# Ala-Trp

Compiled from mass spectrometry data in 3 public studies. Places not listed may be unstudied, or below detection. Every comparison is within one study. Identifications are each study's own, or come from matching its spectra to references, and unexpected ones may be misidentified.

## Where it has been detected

- cultured cells (Eggerthella lenta) [1 study]
- cultured cells (Fusobacterium nucleatum) [1 study]
- jejunum lumen (Homo sapiens) [1 study]
- intestinal lumen (Homo sapiens) [1 study]
- stool (Homo sapiens) [1 study]

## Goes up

- 48 h vs 6 h of growth in Gifu medium [anaerobic liquid cultures of Fusobacterium nucleatum (cells and medium)]: 2.8× (n=3)